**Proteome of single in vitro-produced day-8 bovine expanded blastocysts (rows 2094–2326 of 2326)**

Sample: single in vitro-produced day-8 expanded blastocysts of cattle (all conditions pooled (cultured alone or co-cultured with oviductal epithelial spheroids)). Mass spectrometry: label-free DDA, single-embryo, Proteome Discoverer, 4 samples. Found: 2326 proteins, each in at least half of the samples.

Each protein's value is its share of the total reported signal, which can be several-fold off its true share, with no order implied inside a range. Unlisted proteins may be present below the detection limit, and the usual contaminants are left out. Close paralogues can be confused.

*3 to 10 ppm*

| Gene | Protein |
| --- | --- |
| A0AAA9TPI6 | Purine nucleoside phosphorylase |
| ACSL1 | Long-chain-fatty-acid--CoA ligase |
| ADAM9 | submitted name: ADAM metallopeptidase domain 9 |
| AKAP13 | submitted name: A-kinase anchoring protein 13 |
| ALDH1L2 | formyltetrahydrofolate dehydrogenase |
| APIP | Methylthioribulose-1-phosphate dehydratase |
| CAB39 | submitted name: Calcium binding protein 39 |
| CHORDC1 | Cysteine and histidine-rich domain-containing protein 1 |
| CLN5 | Bis(monoacylglycero)phosphate synthase CLN5 |
| CLPP | ATP-dependent Clp protease proteolytic subunit, mitochondrial |
| CRYBG2 | submitted name: Crystallin beta-gamma domain containing 2 |
| CSTB | Cystatin-B |
| DAAM1 | Disheveled-associated activator of morphogenesis 1 |
| DECR1 | 2,4-dienoyl-CoA reductase [(3E)-enoyl-CoA-producing], mitochondrial |
| DFFA | DNA fragmentation factor subunit alpha |
| EPS8L1 | submitted name: EPS8 like 1 |
| EXOSC8 | Exosome complex component RRP43 |
| FAM177A1 | submitted name: Family with sequence similarity 177 member A1 |
| GEMIN5 | Gem-associated protein 5 |
| HMMR | submitted name: Hyaluronan mediated motility receptor |
| KIFC1 | Kinesin-like protein |
| LIG3 | DNA ligase |
| LOC509283 | E3 ubiquitin-protein ligase RNF213 |
| MDN1 | Midasin |
| MRPL17 | Large ribosomal subunit protein bL17m |
| NENF | Neudesin |
| NOP14 | submitted name: NOP14 nucleolar protein |
| NOP16 | Nucleolar protein 16 |
| NUDCD2 | NudC domain-containing protein 2 |
| OSBPL3 | Oxysterol-binding protein |
| OXCT1 | Succinyl-CoA:3-ketoacid-coenzyme A transferase |
| PAK1IP1 | p21-activated protein kinase-interacting protein 1 |
| PCCA | Propionyl-CoA carboxylase alpha chain, mitochondrial |
| PEPD | Xaa-Pro dipeptidase |
| POLR2C | DNA-directed RNA polymerase II subunit RPB3 |
| PUM1 | Pumilio homolog 1 |
| RAD18 | E3 ubiquitin-protein ligase RAD18 |
| RBPMS | submitted name: RNA binding protein, mRNA processing factor |
| RNF114 | RING-type E3 ubiquitin transferase |
| SON | Protein SON |
| TGM2 | Protein-glutamine gamma-glutamyltransferase 2 |
| TOE1 | Target of EGR1 protein 1 |
| TRMT6 | tRNA (adenine(58)-N(1))-methyltransferase non-catalytic subunit TRM6 |
| TRPV5 | Transient receptor potential cation channel subfamily V member 5 |
| UBA5 | Ubiquitin-like modifier-activating enzyme 5 |
| VPS28 | Vacuolar protein sorting-associated protein 28 homolog |
| WDR3 | WD repeat-containing protein 3 |
| XPNPEP2 | Xaa-Pro aminopeptidase 2 |
| YBX2 | submitted name: Y-box binding protein 2 |

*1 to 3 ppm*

| Gene name | Protein name |
| --- | --- |
| A0AAA9S9T4 | Inositol 1,4,5-trisphosphate receptor |
| ACADSB | Short/branched chain specific acyl-CoA dehydrogenase, mitochondrial |
| AKAP8L | submitted name: A-kinase anchoring protein 8 like |
| ALAS1 | 5-aminolevulinate synthase, non-specific, mitochondrial |
| ALDH16A1 | Aldehyde dehydrogenase family 16 member A1 |
| ANKFY1 | Rabankyrin-5 |
| APOO | MICOS complex subunit |
| ARID3A | AT-rich interactive domain-containing protein 3 |
| ARL15 | ADP-ribosylation factor-like protein 15 |
| BCAS3 | BCAS3 microtubule associated cell migration factor |
| BIN2 | Bridging integrator 2 |
| CASK | Peripheral plasma membrane protein CASK |
| CCDC22 | Coiled-coil domain-containing protein 22 |
| CFDP1 | Craniofacial development protein 1 |
| CFL2 | submitted name: Cofilin 2 |
| CHAF1B | Chromatin assembly factor 1 subunit B |
| CHTF18 | Chromosome transmission fidelity protein 18 homolog |
| CLDN3 | Claudin-3 |
| CNPY3 | Protein canopy homolog 3 |
| COL12A1 | Collagen alpha-1(XII) chain |
| CPT1A | Carnitine O-palmitoyltransferase 1, muscle isoform |
| CRNKL1 | Crooked neck-like protein 1 |
| CTR9 | RNA polymerase-associated protein CTR9 homolog |
| CUL4B | Cullin-4B |
| CXNK1 | Gap junction protein |
| CYP11A1 | Cholesterol side-chain cleavage enzyme, mitochondrial |
| CYP51A1 | Lanosterol 14-alpha demethylase |
| DDX31 | ATP-dependent RNA helicase |
| DDX50 | ATP-dependent RNA helicase DDX50 |
| DHDH | Trans-1,2-dihydrobenzene-1,2-diol dehydrogenase |
| DHX16 | Pre-mRNA-splicing factor ATP-dependent RNA helicase DHX16 |
| DIABLO | Diablo IAP-binding mitochondrial protein |
| DNAJB12 | submitted name: DnaJ heat shock protein family (Hsp40) member B12 |
| DPF2 | submitted name: D4, zinc and double PHD fingers family 2 |
| DSG3 | submitted name: Desmoglein 3 |
| EIF2B2 | submitted name: Eukaryotic translation initiation factor 2B subunit beta |
| ELAC2 | Zinc phosphodiesterase ELAC protein 2 |
| EPN2 | submitted name: Epsin 2 |
| EPS8L2 | Epidermal growth factor receptor kinase substrate 8-like protein 2 |
| ESF1 | submitted name: ESF1 nucleolar pre-rRNA processing protein homolog |
| ESRP1 | Epithelial splicing regulatory protein 1 |
| EXOG | Nuclease EXOG, mitochondrial |
| EXOSC9 | Exosome complex component RRP45 |
| FAF1 | FAS-associated factor 1 |
| FAM234B | submitted name: Family with sequence similarity 234 member B |
| FAM50A | submitted name: Family with sequence similarity 50 member A |
| FAM83G | submitted name: Family with sequence similarity 83 member G |
| FAT1 | submitted name: FAT atypical cadherin 1 |
| FDFT1 | Squalene synthase |
| FECH | Ferrochelatase |
| GALNT2 | Polypeptide N-acetylgalactosaminyltransferase |
| GALNT7 | Polypeptide N-acetylgalactosaminyltransferase |
| GBE1 | 1,4-alpha-glucan-branching enzyme |
| GFPT2 | glutamine--fructose-6-phosphate transaminase (isomerizing) |
| GGA2 | submitted name: Golgi associated, gamma adaptin ear containing, ARF binding protein 2 |
| GGPS1 | Geranylgeranyl pyrophosphate synthase |
| GLS | glutaminase |
| GMPPA | submitted name: GDP-mannose pyrophosphorylase A |
| GPAT3 | submitted name: Glycerol-3-phosphate acyltransferase 3 |
| GSK3A | submitted name: Glycogen synthase kinase 3 alpha |
| HARS2 | histidine--tRNA ligase |
| HDAC2 | Histone deacetylase 2 |
| HIC2 | Hypermethylated in cancer 2 protein |
| HNRNPUL1 | submitted name: Heteroous nuclear ribonucleoprotein U like 1 |
| HPF1 | submitted name: Histone PARylation factor 1 |
| HS1BP3 | HCLS1-binding protein 3 |
| HSDL1 | Inactive hydroxysteroid dehydrogenase-like protein 1 |
| HUWE1 | E3 ubiquitin-protein ligase HUWE1 |
| IL1RN | Interleukin-1 |
| IQGAP3 | submitted name: IQ motif containing GTPase activating protein 3 |
| ITCH | E3 ubiquitin-protein ligase |
| KDM2A | [histone H3]-dimethyl-L-lysine(36) demethylase |
| KIT | Mast/stem cell growth factor receptor |
| LOC101905588 | Core-binding factor subunit beta |
| LOC112446327 | Cullin-1 |
| LOC534155 | Polypyrimidine tract-binding protein 3 |
| LRRFIP2 | Leucine-rich repeat flightless-interacting protein 2 |
| LTA4H | Leukotriene A(4) hydrolase |
| MAK16 | Protein MAK16 homolog |
| MGP | submitted name: Matrix Gla protein |
| MRPL2 | Large ribosomal subunit protein uL2m |
| MRPL42 | Large ribosomal subunit protein mL42 |
| MRPS35 | Small ribosomal subunit protein mS35 |
| MRPS9 | Small ribosomal subunit protein uS9m |
| NECTIN2 | submitted name: Nectin cell adhesion molecule 2 |
| NELFE | Negative elongation factor E |
| NGLY1 | Peptide-N(4)-(N-acetyl-beta-glucosaminyl)asparagine amidase |
| NOCT | Nocturnin |
| NUDT4 | diphosphoinositol-polyphosphate diphosphatase |
| NVL | submitted name: Nuclear VCP like |
| OGT | UDP-N-acetylglucosamine--peptide N-acetylglucosaminyltransferase 110 kDa subunit |
| OSBPL9 | Oxysterol-binding protein |
| PALS1 | Protein PALS1 |
| PARN | Poly(A)-specific ribonuclease PARN |
| PARVA | submitted name: Parvin alpha |
| PATJ | InaD-like protein |
| PDE12 | 2',5'-phosphodiesterase 12 |
| PDE6D | Retinal rod rhodopsin-sensitive cGMP 3',5'-cyclic phosphodiesterase subunit delta |
| PDXDC1 | Pyridoxal-dependent decarboxylase domain-containing protein 1 |
| PDZK1 | Na(+)/H(+) exchange regulatory cofactor NHE-RF3 |
| PEX19 | Peroxisomal biogenesis factor 19 |
| PGM2L1 | submitted name: PGM2L1 protein |
| PHLPP2 | PH domain leucine-rich repeat-containing protein phosphatase 2 |
| PI4K2A | Phosphatidylinositol 4-kinase type 2 |
| PNKP | submitted name: Polynucleotide kinase 3'-phosphatase |
| POLR1A | DNA-directed RNA polymerase subunit |
| PPAN | submitted name: Peter pan homolog (Drosophila) |
| PRC1 | submitted name: Protein regulator of cytokinesis 1 |
| PRCP | Lysosomal Pro-X carboxypeptidase |
| PRRC2C | submitted name: Proline rich coiled-coil 2C |
| PSEN1 | Presenilin-1 |
| PTPN11 | Tyrosine-protein phosphatase non-receptor type |
| PXN | Paxillin |
| RANBP3 | Ran-binding protein 3 |
| RFC3 | Replication factor C subunit 3 |
| RNF40 | E3 ubiquitin protein ligase |
| RPL7L1 | submitted name: Ribosomal protein L7 like 1 |
| RRP12 | submitted name: Ribosomal RNA processing 12 homolog |
| RTF1 | RNA polymerase-associated protein RTF1 homolog |
| SCYL2 | SCY1-like protein 2 |
| SEC23IP | SEC23-interacting protein |
| SEH1L | submitted name: SEH1 like nucleoporin |
| SH3BP4 | SH3 domain-binding protein 4 |
| SHROOM3 | submitted name: Shroom family member 3 |
| SMARCA4 | submitted name: SWI/SNF related, matrix associated, actin dependent regulator of chromatin, subfamily a, member 4 |
| SMARCB1 | SWI/SNF-related matrix-associated actin-dependent regulator of chromatin subfamily B member 1 |
| SMARCC1 | submitted name: SWI/SNF related, matrix associated, actin dependent regulator of chromatin subfamily c member 1 |
| SMARCD1 | SWI/SNF-related matrix-associated actin-dependent regulator of chromatin subfamily D member 1 |
| SMARCE1 | SWI/SNF-related matrix-associated actin-dependent regulator of chromatin subfamily E member 1 |
| SMPDL3A | Acid sphingomyelinase-like phosphodiesterase |
| SNW1 | SNW domain-containing protein 1 |
| SPRYD4 | SPRY domain-containing protein 4 |
| STAT1 | Signal transducer and activator of transcription |
| STRN | Striatin |
| STX3 | Syntaxin-3 |
| SUPT6H | Transcription elongation factor SPT6 |
| SYNJ2BP | Synaptojanin-2-binding protein |
| TBC1D10A | submitted name: TBC1 domain family member 10A |
| TDRP | submitted name: Testis development related protein |
| THBS1 | Thrombospondin-1 |
| THEX1 | 3'-5' exoribonuclease 1 |
| TIMM29 | submitted name: Translocase of inner mitochondrial membrane 29 |
| TMEM9 | submitted name: Transmembrane protein 9 |
| TNS1 | Tensin-1 |
| TPRN | submitted name: Taperin |
| TPX2 | submitted name: TPX2 microtubule nucleation factor |
| TRIP10 | submitted name: Thyroid hormone receptor interactor 10 |
| TSR1 | Pre-rRNA-processing protein TSR1 homolog |
| UBA3 | NEDD8-activating enzyme E1 catalytic subunit |
| UBXN1 | UBX domain-containing protein 1 |
| UBXN4 | UBX domain-containing protein 4 |
| UNC45A | Protein unc-45 homolog A |
| USP9X | ubiquitinyl hydrolase 1 |
| UTP20 | submitted name: UTP20 small subunit processome component |
| UTP4 | U3 small nucleolar RNA-associated protein 4 homolog |
| VNN1 | Pantetheinase |
| WASHC5 | WASH complex subunit 5 |
| WDR36 | submitted name: WD repeat domain 36 |
| WDR75 | WD repeat-containing protein 75 |
| WTAP | Pre-mRNA-splicing regulator WTAP |
| YAP1 | Transcriptional coactivator YAP1 |
| YLPM1 | YLP motif-containing protein 1 |
| YTHDC1 | YTH domain-containing family protein |
| ZC3H14 | Zinc finger CCCH domain-containing protein 14 |
| ZNRD2 | submitted name: Family with sequence similarity 89 member B |
| ZPR1 | Zinc finger protein ZPR1 |

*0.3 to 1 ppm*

| Symbol | Protein |
| --- | --- |
| AASS | Alpha-aminoadipic semialdehyde synthase, mitochondrial |
| CBFB | Core-binding factor subunit beta |
| CLASP2 | CLIP-associating protein 1 |
| DLGAP5 | submitted name: Discs, large (Drosophila) homolog-associated protein 5 |
| DYNC1LI2 | Dynein light intermediate chain |
| EIF2B3 | Translation initiation factor eIF2B subunit gamma |
| EXOC4 | Exocyst complex component Sec8 |
| IDI1 | isopentenyl-diphosphate Delta-isomerase |
| NACC1 | submitted name: Nucleus accumbens associated 1 |
| OPTN | Optineurin |
| PAGE4 | submitted name: P antigen family, member 4 (Prostate associated) |
| PALM3 | submitted name: Paralemmin 3 |
| PKM | Pyruvate kinase |
| RAB11FIP4 | Rab11 family-interacting protein 4 |
| TMEM109 | submitted name: Transmembrane protein 109 |
| UBE4B | Ubiquitin conjugation factor E4 |
| UBXN6 | submitted name: UBX domain protein 6 |
| WNK1 | non-specific serine/threonine protein kinase |